Proteins in serum-free conditioned medium of human NCI-H3255 lung adenocarcinoma cells (rows 1–279 of 838)

NCI-H3255 is a human lung adenocarcinoma cell line carrying the activating EGFR L858R mutation and is highly sensitive to EGFR inhibitors. Cells were rinsed and kept for 24 hours in serum-free RPMI-1640. The conditioned medium was filtered, concentrated and analysed.

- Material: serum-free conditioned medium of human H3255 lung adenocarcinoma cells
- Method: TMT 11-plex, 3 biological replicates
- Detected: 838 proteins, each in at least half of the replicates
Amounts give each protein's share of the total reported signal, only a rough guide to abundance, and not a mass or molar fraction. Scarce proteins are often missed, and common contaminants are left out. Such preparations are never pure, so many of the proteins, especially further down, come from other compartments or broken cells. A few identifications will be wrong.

CTSD (Cathepsin D): 3.1%, usual location: lysosome and melanosome; ENO1 (Alpha-enolase): 2.1%, usual location: cytoplasm and cell membrane; GAPDH (Glyceraldehyde-3-phosphate dehydrogenase): 1.5%, usual location: cytoplasm and cytosol; HSP90AA1 (Heat shock protein HSP 90-alpha): 1.4%, usual location: nucleus and cytoplasm; NPC2 (NPC intracellular cholesterol transporter 2): 1.2%, usual location: secreted and endoplasmic reticulum; GSN (Gelsolin): 1.2%, usual location: cytoplasm and cytoskeleton; C4B (Complement C4-B): 1%, usual location: secreted and synapse; LGMN (Legumain): 0.88%, usual location: lysosome.
PPIA (Peptidyl-prolyl cis-trans isomerase A): 0.83%, usual location: cytoplasm and secreted; FN1 (Fibronectin): 0.82%, usual location: secreted and extracellular space; HSPA8 (Heat shock cognate 71 kDa protein): 0.79%, usual location: cytoplasm and melanosome; NCL (Nucleolin): 0.74%, usual location: nucleus and nucleolus; NAMPT (Nicotinamide phosphoribosyltransferase): 0.73%, usual location: nucleus and cytoplasm; ACTN4 (Alpha-actinin-4): 0.73%, usual location: nucleus and cytoplasm; HSPA1B (Heat shock 70 kDa protein 1B): 0.71%, usual location: cytoplasm and cytoskeleton; AGRN (Agrin): 0.67%, usual location: secreted and extracellular space.
PLOD1 (Procollagen-lysine,2-oxoglutarate 5-dioxygenase 1): 0.65%, usual location: rough endoplasmic reticulum membrane; PFN1 (Profilin-1): 0.64%, usual location: cytoplasm and cytoskeleton; MUC5B (Mucin-5B): 0.6%, usual location: secreted; CLTC (Clathrin heavy chain 1): 0.58%, usual location: cytoplasmic vesicle membrane and membrane; TKT (Transketolase): 0.57%; P4HB (Protein disulfide-isomerase): 0.57%, usual location: endoplasmic reticulum and melanosome; EEF2 (Elongation factor 2): 0.57%, usual location: cytoplasm and nucleus; CLSTN1 (Calsyntenin-1): 0.57%, usual location: postsynaptic cell membrane and endoplasmic reticulum.
ACTB (Actin, cytoplasmic 1): 0.57%, usual location: cytoplasm and cytoskeleton; CTSH (Pro-cathepsin H): 0.57%, usual location: lysosome; ALDOA (Fructose-bisphosphate aldolase A): 0.54%, usual location: cytoplasm and myofibril; TPI1 (Triosephosphate isomerase): 0.52%, usual location: cytoplasm; YWHAZ (14-3-3 protein zeta/delta): 0.51%, usual location: cytoplasm and melanosome; TXN (Thioredoxin): 0.51%, usual location: nucleus and cytoplasm; QSOX1 (Sulfhydryl oxidase 1): 0.49%, usual location: Golgi and secreted; LMNA (Prelamin-A/C): 0.48%, usual location: nucleus and nucleoplasm.
TAGLN2 (Transgelin-2): 0.46%; IDH1 (Isocitrate dehydrogenase [NADP] cytoplasmic): 0.46%, usual location: cytoplasm and cytosol; LAMA5 (Laminin subunit alpha-5): 0.45%, usual location: secreted and extracellular space; NUCB1 (Nucleobindin-1): 0.44%, usual location: Golgi and cytoplasm; PCSK9 (Proprotein convertase subtilisin/kexin type 9): 0.43%, usual location: cytoplasm and secreted; GGH (Gamma-glutamyl hydrolase): 0.43%, usual location: secreted and extracellular space; HSPA4 (Heat shock 70 kDa protein 4): 0.42%, usual location: cytoplasm; MDH2 (Malate dehydrogenase, mitochondrial): 0.42%, usual location: mitochondrion.
PLOD3 (Multifunctional procollagen lysine hydroxylase and glycosyltransferase LH3): 0.42%, usual location: rough endoplasmic reticulum and endoplasmic reticulum; THBS1 (Thrombospondin-1): 0.42%, usual location: secreted and cell surface; MDK (Midkine): 0.41%, usual location: secreted; PRDX1 (Peroxiredoxin-1): 0.41%, usual location: cytoplasm and melanosome; HEXA (Beta-hexosaminidase subunit alpha): 0.41%, usual location: lysosome; PGK1 (Phosphoglycerate kinase 1): 0.41%, usual location: cytoplasm and cytosol; HEXB (Beta-hexosaminidase subunit beta): 0.4%, usual location: lysosome and cytoplasmic vesicle; HSPG2 (Basement membrane-specific heparan sulfate proteoglycan core protein): 0.4%, usual location: secreted and extracellular space.
FUCA1 (Tissue alpha-L-fucosidase): 0.4%, usual location: lysosome; LGALS3BP (Galectin-3-binding protein): 0.39%, usual location: secreted and extracellular space; YWHAE (14-3-3 protein epsilon): 0.38%, usual location: nucleus and cytoplasm; MYH9 (Myosin-9): 0.37%, usual location: cytoplasm and cytoskeleton; MSN (Moesin): 0.36%, usual location: cell membrane and cytoplasm; APP (Amyloid-beta precursor protein): 0.35%, usual location: cell membrane and membrane; LDHA (L-lactate dehydrogenase A chain): 0.35%, usual location: cytoplasm; PDIA4 (Protein disulfide-isomerase A4): 0.35%, usual location: endoplasmic reticulum and melanosome.
CFL1 (Cofilin-1): 0.34%, usual location: nucleus and cytoplasm; PSAP (Prosaposin): 0.34%, usual location: lysosome and secreted; TUBA1B (Tubulin alpha-1B chain): 0.33%, usual location: cytoplasm and cytoskeleton; PPIB (Peptidyl-prolyl cis-trans isomerase B): 0.33%, usual location: virion and endoplasmic reticulum; TARS1 (Threonine--tRNA ligase 1, cytoplasmic): 0.33%, usual location: cytoplasm; PKM (Pyruvate kinase PKM): 0.32%, usual location: cytoplasm and nucleus; VCP (Transitional endoplasmic reticulum ATPase): 0.32%, usual location: cytoplasm and cytosol; PLEC (Plectin): 0.32%, usual location: cytoplasm and cytoskeleton.
CTSV (Cathepsin L2): 0.31%, usual location: lysosome; G6PD (Glucose-6-phosphate 1-dehydrogenase): 0.31%, usual location: cytoplasm and cytosol; HSP90AB1 (Heat shock protein HSP 90-beta): 0.31%, usual location: cytoplasm and melanosome; KPNB1 (Importin subunit beta-1): 0.31%, usual location: cytoplasm and nucleus; HSPA5 (Endoplasmic reticulum chaperone BiP): 0.31%, usual location: endoplasmic reticulum and melanosome; ALCAM (CD166 antigen): 0.31%, usual location: cell membrane and cell projection; FLNA (Filamin-A): 0.31%, usual location: cytoplasm and cell cortex; GDF15 (Growth/differentiation factor 15): 0.31%, usual location: secreted.
CDH1 (Cadherin-1): 0.3%, usual location: cell junction and adherens junction; IQGAP1 (Ras GTPase-activating-like protein IQGAP1): 0.3%, usual location: cell membrane and nucleus; CLIC1 (Chloride intracellular channel protein 1): 0.29%, usual location: nucleus and cytoplasm; PDIA3 (Protein disulfide-isomerase A3): 0.29%, usual location: endoplasmic reticulum and melanosome; TALDO1 (Transaldolase): 0.29%, usual location: nucleus and cytoplasm; TUBB4B (Tubulin beta-4B chain): 0.29%, usual location: cytoplasm and cytoskeleton; GPI (Glucose-6-phosphate isomerase): 0.29%, usual location: cytoplasm and secreted; PXDN (Peroxidasin homolog): 0.28%, usual location: secreted and extracellular space.
FLNB (Filamin-B): 0.28%, usual location: cytoplasm and cell cortex; NPEPPS (Puromycin-sensitive aminopeptidase): 0.28%, usual location: cytoplasm and cytosol; TGFBI (Transforming growth factor-beta-induced protein ig-h3): 0.28%, usual location: secreted and extracellular space; PYGL (Glycogen phosphorylase, liver form): 0.28%, usual location: cytoplasm and cytosol; PLAT (Tissue-type plasminogen activator): 0.28%, usual location: secreted and extracellular space; GGCT (Gamma-glutamylcyclotransferase): 0.27%; KRT8 (Keratin, type II cytoskeletal 8): 0.27%, usual location: cytoplasm and nucleus; TPM4 (Tropomyosin alpha-4 chain): 0.26%, usual location: cytoplasm and cytoskeleton.
YWHAG (14-3-3 protein gamma): 0.26%, usual location: cytoplasm and cytosol; EFEMP1 (EGF-containing fibulin-like extracellular matrix protein 1): 0.25%, usual location: secreted and extracellular space; FASN (Fatty acid synthase): 0.25%, usual location: cytoplasm and melanosome; S100A6 (Protein S100-A6): 0.25%, usual location: nucleus and cytoplasm; IGFBP2 (Insulin-like growth factor-binding protein 2): 0.25%, usual location: secreted; HNRNPA2B1 (Heterogeneous nuclear ribonucleoproteins A2/B1): 0.25%, usual location: nucleus and nucleoplasm; LAMB1 (Laminin subunit beta-1): 0.25%, usual location: secreted and extracellular space; VCL (Vinculin): 0.24%, usual location: cell membrane and cell junction.
NAPSA (Napsin-A): 0.24%, usual location: secreted; PTGES3 (Prostaglandin E synthase 3): 0.23%, usual location: cytoplasm; LAMC1 (Laminin subunit gamma-1): 0.23%, usual location: secreted and extracellular space; MDH1 (Malate dehydrogenase, cytoplasmic): 0.23%, usual location: cytoplasm and cytosol; UBA1 (Ubiquitin-like modifier-activating enzyme 1): 0.23%, usual location: cytoplasm and mitochondrion; AMY1B (Alpha-amylase 1B): 0.23%, usual location: secreted; CST3 (Cystatin-C): 0.23%, usual location: secreted; NPM1 (Nucleophosmin): 0.23%, usual location: nucleus and nucleolus.
FAM3C (Protein FAM3C): 0.22%, usual location: secreted and cytoplasmic vesicle; CAND1 (Cullin-associated NEDD8-dissociated protein 1): 0.22%, usual location: cytoplasm and nucleus; H1-3 (Histone H1.3): 0.22%, usual location: nucleus and chromosome; HSP90B1 (Endoplasmin): 0.22%, usual location: endoplasmic reticulum and sarcoplasmic reticulum lumen; TFPI (Tissue factor pathway inhibitor): 0.22%, usual location: secreted and microsome membrane; SPINT1 (Kunitz-type protease inhibitor 1): 0.22%, usual location: secreted and cytoplasm; MET (Hepatocyte growth factor receptor): 0.21%, usual location: membrane and secreted; AKR1B1 (Aldo-keto reductase family 1 member B1): 0.21%, usual location: cytoplasm.
PCNA (Proliferating cell nuclear antigen): 0.21%, usual location: nucleus; CTSA (Lysosomal protective protein): 0.21%, usual location: lysosome; RNASET2 (Ribonuclease T2): 0.21%, usual location: secreted and lysosome; GALNT2 (Polypeptide N-acetylgalactosaminyltransferase 2): 0.21%, usual location: Golgi and secreted; PNP (Purine nucleoside phosphorylase): 0.21%, usual location: cytoplasm; KRT19 (Keratin, type I cytoskeletal 19): 0.2%; CTSC (Dipeptidyl peptidase 1): 0.2%, usual location: lysosome; VCAN (Versican core protein): 0.2%, usual location: secreted and extracellular space.
SPTAN1 (Spectrin alpha chain, non-erythrocytic 1): 0.2%, usual location: cytoplasm and cytoskeleton; EIF5A (Eukaryotic translation initiation factor 5A-1): 0.2%, usual location: cytoplasm and nucleus; RNASE1 (Ribonuclease pancreatic): 0.2%, usual location: secreted; ANXA2 (Annexin A2): 0.19%, usual location: secreted and extracellular space; LDHB (L-lactate dehydrogenase B chain): 0.19%, usual location: cytoplasm and mitochondrion; CPE (Carboxypeptidase E): 0.19%, usual location: cytoplasmic vesicle and secretory vesicle; CSTB (Cystatin-B): 0.19%, usual location: cytoplasm and nucleus; TXNDC17 (Thioredoxin domain-containing protein 17): 0.19%, usual location: cytoplasm.
HSPB1 (Heat shock protein beta-1): 0.19%, usual location: cytoplasm and nucleus; EEF1A2 (Elongation factor 1-alpha 2): 0.19%, usual location: endoplasmic reticulum; CALR (Calreticulin): 0.19%, usual location: endoplasmic reticulum and cytoplasm; NME2 (Nucleoside diphosphate kinase B): 0.19%, usual location: cytoplasm and cell projection; GDI2 (Rab GDP dissociation inhibitor beta): 0.19%, usual location: cytoplasm and membrane; PGAM1 (Phosphoglycerate mutase 1): 0.19%; CD109 (CD109 antigen): 0.19%, usual location: cell membrane; EGFR (Epidermal growth factor receptor): 0.19%, usual location: cell membrane and endoplasmic reticulum.
KRT7 (Keratin, type II cytoskeletal 7): 0.19%, usual location: cytoplasm; PTBP1 (Polypyrimidine tract-binding protein 1): 0.19%, usual location: nucleus; PSMA6 (Proteasome subunit alpha type-6): 0.18%, usual location: cytoplasm and nucleus; S100A11 (Protein S100-A11): 0.18%, usual location: cytoplasm and nucleus; H2BC21 (Histone H2B type 2-E): 0.18%, usual location: nucleus and chromosome; CTSZ (Cathepsin Z): 0.18%, usual location: lysosome; EEF1A1 (Elongation factor 1-alpha 1): 0.18%, usual location: cytoplasm and nucleus; HNRNPC (Heterogeneous nuclear ribonucleoproteins C1/C2): 0.18%, usual location: nucleus.
STIP1 (Stress-induced-phosphoprotein 1): 0.17%, usual location: cytoplasm and nucleus; ACLY (ATP-citrate synthase): 0.17%, usual location: cytoplasm and cytosol; PTPRF (Receptor-type tyrosine-protein phosphatase F): 0.17%, usual location: membrane; CP (Ceruloplasmin): 0.17%, usual location: secreted; AHCY (Adenosylhomocysteinase): 0.17%, usual location: cytoplasm and melanosome; SEMA3A (Semaphorin-3A): 0.17%, usual location: secreted; CAP1 (Adenylyl cyclase-associated protein 1): 0.17%, usual location: cell membrane; MYL6 (Myosin light polypeptide 6): 0.17%.
TIMP2 (Metalloproteinase inhibitor 2): 0.16%, usual location: secreted; GPC1 (Glypican-1): 0.16%, usual location: cell membrane and endosome; RAN (GTP-binding nuclear protein Ran): 0.16%, usual location: nucleus and cytoplasm; NRP1 (Neuropilin-1): 0.16%, usual location: secreted and mitochondrion; PAM (Peptidyl-glycine alpha-amidating monooxygenase): 0.16%, usual location: cytoplasmic vesicle and secretory vesicle membrane; LTA4H (Leukotriene A-4 hydrolase): 0.16%, usual location: cytoplasm; NQO1 (NAD(P)H dehydrogenase [quinone] 1): 0.16%, usual location: cytoplasm and cytosol; GLOD4 (Glyoxalase domain-containing protein 4): 0.16%, usual location: mitochondrion.
EZR (Ezrin): 0.16%, usual location: apical cell membrane and cell projection; H2AC20 (Histone H2A type 2-C): 0.16%, usual location: nucleus and chromosome; UGP2 (UTP--glucose-1-phosphate uridylyltransferase): 0.15%, usual location: cytoplasm; SMPD1 (Sphingomyelin phosphodiesterase): 0.15%, usual location: lysosome and lipid droplet; PRDX6 (Peroxiredoxin-6): 0.15%, usual location: cytoplasm and lysosome; OLA1 (Obg-like ATPase 1): 0.15%, usual location: cytoplasm and nucleus; GOLM1 (Golgi membrane protein 1): 0.15%, usual location: Golgi; ASAH1 (Acid ceramidase): 0.15%, usual location: lysosome and secreted.
BLVRA (Biliverdin reductase A): 0.15%, usual location: cytoplasm and cytosol; APLP2 (Amyloid beta precursor like protein 2): 0.15%, usual location: cell membrane and nucleus; KRT18 (Keratin, type I cytoskeletal 18): 0.14%, usual location: nucleus and cytoplasm; WDR1 (WD repeat-containing protein 1): 0.14%, usual location: cytoplasm and cytoskeleton; F11R (Junctional adhesion molecule A): 0.14%, usual location: cell junction and tight junction; ATRN (Attractin): 0.14%, usual location: cell membrane and secreted; CFH (Complement factor H): 0.14%, usual location: secreted; PA2G4 (Proliferation-associated protein 2G4): 0.14%, usual location: cytoplasm and nucleus.
EEF1B2 (Elongation factor 1-beta): 0.14%; HSPA13 (Heat shock 70 kDa protein 13): 0.14%, usual location: microsome and endoplasmic reticulum; SERPINE1 (Plasminogen activator inhibitor 1): 0.14%, usual location: secreted; KLK6 (Kallikrein-6): 0.14%, usual location: secreted and nucleus; AP2B1 (AP-2 complex subunit beta): 0.13%, usual location: cell membrane and membrane; HMGB1 (High mobility group protein B1): 0.13%, usual location: nucleus and chromosome; CLSTN3 (Calsyntenin-3): 0.13%, usual location: postsynaptic cell membrane and endoplasmic reticulum; ANXA5 (Annexin A5): 0.13%.
TXNDC5 (Thioredoxin domain-containing protein 5): 0.13%, usual location: endoplasmic reticulum; SRPX2 (Sushi repeat-containing protein SRPX2): 0.13%, usual location: secreted and cytoplasm; PABPC1 (Polyadenylate-binding protein 1): 0.13%, usual location: cytoplasm and stress granule; ACTN1 (Alpha-actinin-1): 0.13%, usual location: cytoplasm and cytoskeleton; APEX1 (DNA repair nuclease/redox regulator APEX1): 0.13%, usual location: nucleus and nucleolus; HNRNPD (Heterogeneous nuclear ribonucleoprotein D0): 0.13%, usual location: nucleus and cytoplasm; S100A13 (Protein S100-A13): 0.13%, usual location: cytoplasm and secreted; DAG1 (Dystroglycan 1): 0.13%, usual location: secreted and extracellular space.
LAMA3 (Laminin subunit alpha-3): 0.13%, usual location: secreted and extracellular space; CFB (Complement factor B): 0.13%, usual location: secreted and cell surface; S100P (Protein S100-P): 0.13%, usual location: nucleus and cytoplasm; RBBP4 (Histone-binding protein RBBP4): 0.13%, usual location: nucleus and chromosome; CCT8 (T-complex protein 1 subunit theta): 0.13%, usual location: cytoplasm and cytoskeleton; IPO7 (Importin-7): 0.13%, usual location: cytoplasm and nucleus; ANP32B (Acidic leucine-rich nuclear phosphoprotein 32 family member B): 0.12%, usual location: nucleus and cytoplasm; FSTL4 (Follistatin-related protein 4): 0.12%, usual location: secreted.
PCBP1 (Poly(rC)-binding protein 1): 0.12%, usual location: nucleus and cytoplasm; TXNRD1 (Thioredoxin reductase 1, cytoplasmic): 0.12%, usual location: cytoplasm and nucleus; HNRNPK (Heterogeneous nuclear ribonucleoprotein K): 0.12%, usual location: cytoplasm and nucleus; SUB1 (Activated RNA polymerase II transcriptional coactivator p15): 0.12%, usual location: nucleus; PGD (6-phosphogluconate dehydrogenase, decarboxylating): 0.12%, usual location: cytoplasm; PTK7 (Inactive tyrosine-protein kinase 7): 0.12%, usual location: membrane and cell junction; ANP32A (Acidic leucine-rich nuclear phosphoprotein 32 family member A): 0.12%, usual location: nucleus and cytoplasm; CD9 (CD9 antigen): 0.12%, usual location: cell membrane and membrane.
DDB1 (DNA damage-binding protein 1): 0.12%, usual location: cytoplasm and nucleus; AGR2 (Anterior gradient protein 2 homolog): 0.12%, usual location: secreted and endoplasmic reticulum; SPOCK1 (Testican-1): 0.12%, usual location: secreted and extracellular space; MANBA (Beta-mannosidase): 0.12%, usual location: lysosome; PROS1 (Vitamin K-dependent protein S): 0.11%, usual location: secreted; RNH1 (Ribonuclease inhibitor): 0.11%, usual location: cytoplasm and nucleus; CRIP2 (Cysteine-rich protein 2): 0.11%; HINT1 (Adenosine 5'-monophosphoramidase HINT1): 0.11%, usual location: cytoplasm and nucleus.
B2M (Beta-2-microglobulin): 0.11%, usual location: secreted and cell surface; B4GALT1 (Beta-1,4-galactosyltransferase 1): 0.11%, usual location: Golgi and cell membrane; UBE2L3 (Ubiquitin-conjugating enzyme E2 L3): 0.11%, usual location: nucleus and cytoplasm; XRCC5 (X-ray repair cross-complementing protein 5): 0.11%, usual location: nucleus and nucleolus; ILF3 (Interleukin enhancer-binding factor 3): 0.11%, usual location: nucleus and nucleolus; PIGR (Polymeric immunoglobulin receptor): 0.11%, usual location: cell membrane and secreted; RRBP1 (Ribosome-binding protein 1): 0.11%, usual location: endoplasmic reticulum; EEF1G (Elongation factor 1-gamma): 0.11%.
YWHAQ (14-3-3 protein theta): 0.11%, usual location: cytoplasm; CCN1 (CCN family member 1): 0.11%, usual location: secreted; PGM1 (Phosphoglucomutase-1): 0.1%, usual location: cytoplasm; HNRNPA1 (Heterogeneous nuclear ribonucleoprotein A1): 0.1%, usual location: nucleus and cytoplasm; RPLP0 (Large ribosomal subunit protein uL10): 0.1%, usual location: nucleus and cytoplasm; LOXL2 (Lysyl oxidase homolog 2): 0.1%, usual location: secreted and extracellular space; HMGB2 (High mobility group protein B2): 0.1%, usual location: nucleus and chromosome; YWHAB (14-3-3 protein beta/alpha): 0.1%, usual location: cytoplasm and melanosome.
ARHGDIB (Rho GDP-dissociation inhibitor 2): 0.1%, usual location: cytoplasm and cytosol; TUBB (Tubulin beta chain): 0.1%, usual location: cytoplasm and cytoskeleton; ANXA3 (Annexin A3): 0.1%; CALU (Calumenin): 0.1%, usual location: endoplasmic reticulum and Golgi; LGALS3 (Galectin-3): 0.1%, usual location: cytoplasm and nucleus; PTPRK (Receptor-type tyrosine-protein phosphatase kappa): 0.099%, usual location: cell junction and adherens junction; RACK1 (Small ribosomal subunit protein RACK1): 0.099%, usual location: cell membrane and cytoplasm; H4C1 (Histone H4): 0.098%, usual location: nucleus and chromosome.
PLS3 (Plastin-3): 0.098%, usual location: cytoplasm; GSTP1 (Glutathione S-transferase P): 0.096%, usual location: cytoplasm and mitochondrion; TPP1 (Tripeptidyl-peptidase 1): 0.096%, usual location: lysosome and melanosome; BMP1 (Bone morphogenetic protein 1): 0.096%, usual location: Golgi and secreted; FKBP4 (Peptidyl-prolyl cis-trans isomerase FKBP4): 0.096%, usual location: cytoplasm and cytosol; SYNCRIP (Heterogeneous nuclear ribonucleoprotein Q): 0.094%, usual location: cytoplasm and microsome; C4A (Complement C4-A): 0.094%, usual location: secreted and synapse; PRDX2 (Peroxiredoxin-2): 0.093%, usual location: cytoplasm.
CD44 (CD44 antigen): 0.093%, usual location: cell membrane and cell projection; CTSB (Cathepsin B): 0.093%, usual location: lysosome and melanosome; EIF4A1 (Eukaryotic initiation factor 4A-I): 0.092%, usual location: cytoplasm and perinuclear region; GSS (Glutathione synthetase): 0.091%; LAMC2 (Laminin subunit gamma-2): 0.09%, usual location: secreted and extracellular space; SERPINB1 (Leukocyte elastase inhibitor): 0.09%, usual location: secreted and cytoplasm; MMP7 (Matrilysin): 0.09%, usual location: secreted and extracellular space; GANAB (Neutral alpha-glucosidase AB): 0.089%, usual location: endoplasmic reticulum and Golgi.
GLO1 (Lactoylglutathione lyase): 0.089%; PRDX5 (Peroxiredoxin-5, mitochondrial): 0.089%, usual location: mitochondrion and cytoplasm; PSAT1 (Phosphoserine aminotransferase): 0.089%; OTUB1 (Ubiquitin thioesterase OTUB1): 0.089%, usual location: cytoplasm; RPLP2 (Large ribosomal subunit protein P2): 0.089%; GALNT10 (Polypeptide N-acetylgalactosaminyltransferase 10): 0.088%, usual location: Golgi; SET (Protein SET): 0.085%, usual location: cytoplasm and cytosol; FBLN1 (Fibulin-1): 0.085%, usual location: secreted and extracellular space.
IGFBP7 (Insulin-like growth factor-binding protein 7): 0.085%, usual location: secreted; MT1E (Metallothionein-1E): 0.084%; SLPI (Antileukoproteinase): 0.084%, usual location: secreted; PGLS (6-phosphogluconolactonase): 0.084%, usual location: cytoplasm; GM2A (Ganglioside GM2 activator): 0.082%, usual location: lysosome; DSTN (Destrin): 0.082%; PDIA6 (Protein disulfide-isomerase A6): 0.082%, usual location: endoplasmic reticulum and cell membrane; EPRS1 (Bifunctional glutamate/proline--tRNA ligase): 0.082%, usual location: cytoplasm and cytosol.
MAN2A1 (Alpha-mannosidase 2): 0.082%, usual location: Golgi; C3 (Complement C3): 0.082%, usual location: secreted and cell surface; PSME2 (Proteasome activator complex subunit 2): 0.081%; CALM3 (Calmodulin-3): 0.08%, usual location: cytoplasm and cytoskeleton; ITGB1 (Integrin beta-1): 0.08%, usual location: cell membrane and cell projection; SPTBN1 (Spectrin beta chain, non-erythrocytic 1): 0.079%, usual location: cytoplasm and cytoskeleton; RARS1 (Arginine--tRNA ligase, cytoplasmic): 0.079%, usual location: cytoplasm and cytosol.

Lysosomal proteins are conspicuous: cathepsin D ranks first, and NPC2, legumain, cathepsin H, beta-hexosaminidases A and B and alpha-L-fucosidase follow. The airway mucin MUC5B and the growth factor midkine are also detected. Glycolytic enzymes and chaperones appear as well, likely from some cell leakage. Values are each protein's share of the total signal, not absolute amounts.